pdxA, 4-hydroxythreonine-4-phosphate dehydrogenase in Bacteroides thetaiotaomicron

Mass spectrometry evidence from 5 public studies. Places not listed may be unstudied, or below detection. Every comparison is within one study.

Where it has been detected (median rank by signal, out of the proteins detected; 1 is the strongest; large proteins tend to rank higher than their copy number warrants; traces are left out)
  cultured cells — #510 of 1900 (4 studies, 430 to 650)
  cultured cells (Bacteroides thetaiotaomicron with Agathobacter rectalis) — #590 of 2000 (1 study)

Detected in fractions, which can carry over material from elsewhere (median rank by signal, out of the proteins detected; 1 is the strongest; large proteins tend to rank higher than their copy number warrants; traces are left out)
  cultured cells, membranes — #470 of 3200 (1 study)